bcat-1 (Branched-chain-amino-acid aminotransferase, cytosolic), Caenorhabditis elegans [P54688]

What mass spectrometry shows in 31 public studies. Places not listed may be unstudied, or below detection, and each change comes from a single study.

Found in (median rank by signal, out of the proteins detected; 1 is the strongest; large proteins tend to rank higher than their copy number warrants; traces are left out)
- intestine  no. 230 of 2100 (1 study)
- whole animal  no. 390 of 4300 (5 studies, 210 to 670)
- whole body  no. 520 of 5100 (9 studies, middle half 460 to 990)
- whole organism  no. 560 of 4100 (6 studies, 410 to 1100)
- young adult  no. 680 of 4900 (3 studies, 420 to 710)
- L4 larva  no. 670 of 3800 (2 studies, 470 to 880)
- adult worm  no. 590 of 2100 (1 study)
- larva  no. 850 of 3300 (1 study)
- gravid adult  no. 1100 of 3400 (1 study)
- whole worm  no. 840 of 1400 (1 study)
- gonad  no. 1300 of 2500 (1 study)

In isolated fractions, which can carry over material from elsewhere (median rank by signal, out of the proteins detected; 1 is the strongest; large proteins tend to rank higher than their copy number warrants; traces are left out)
- whole animal, insoluble fraction  no. 380 of 3900 (1 study)
- whole animal, polysomes  no. 820 of 2900 (1 study)
- whole-animal lysate, insoluble fraction  no. 790 of 2700 (1 study)
- L4 larva, mitochondria  no. 1300 of 5900 (1 study)
- whole-animal lysate, soluble fraction  no. 1200 of 4000 (1 study)

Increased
- L3 larvae (exiting dauer) vs dauer larvae, in whole daf-2(e1370) mutant Caenorhabditis elegans larvae: 77-fold (n=3)
- added Sip1 vs no added chaperone, in insoluble fraction of lysate from non-synchronized hsp-17 deletion Caenorhabditis elegans heated at 37 °C: 1.6-fold (n=4)

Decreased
- adult day 10 vs adult day 1, in single whole adult Caenorhabditis elegans worms: 24-fold (n=10)
- adult day 5 vs adult day 1, in single whole adult Caenorhabditis elegans worms: 6.3-fold (n=11)
- adult day 10 vs adult day 5, in single whole adult Caenorhabditis elegans worms: 3.5-fold (n=10)
- day 6 vs day 0, wild type, in insoluble protein aggregates from Caenorhabditis elegans: 4.2-fold (n=3)
- ufd-3 mutant vs wild type, in whole Caenorhabditis elegans worms: 1.5-fold (n=3)
- added Sip1 vs no added chaperone, in soluble fraction of lysate from non-synchronized hsp-17 deletion Caenorhabditis elegans heated at 37 °C: 1.8-fold (n=4)
- day 5 vs day 1 of adulthood, wild type, in whole adult C. elegans worms: 2.9-fold (n=4)
- ncl-1 RNAi vs control RNAi at adult day 2, in whole adult Caenorhabditis elegans worms fed E. coli HT115: 2-fold (n=5)
- ncl-1 RNAi vs control RNAi at adult day 12, in whole adult Caenorhabditis elegans worms fed E. coli HT115: 1.6-fold (n=5)
- adult day 12 vs adult day 2, both control RNAi, in whole adult Caenorhabditis elegans worms fed E. coli HT115: 3.6-fold (n=5)
- metformin (100 mM) vs untreated, in wild-type worms, in whole wild-type Caenorhabditis elegans worms grown on E. coli: 2.6-fold (n=3)

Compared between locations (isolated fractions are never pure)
- gonad vs intestine, single-worm tissue, in Caenorhabditis elegans: 19-fold lower (n=6)
- gonad vs intestine, tissue pooled from five worms, in Caenorhabditis elegans: 14-fold lower (n=4)
- gonad vs intestine, in Caenorhabditis elegans: 21-fold lower (n=3)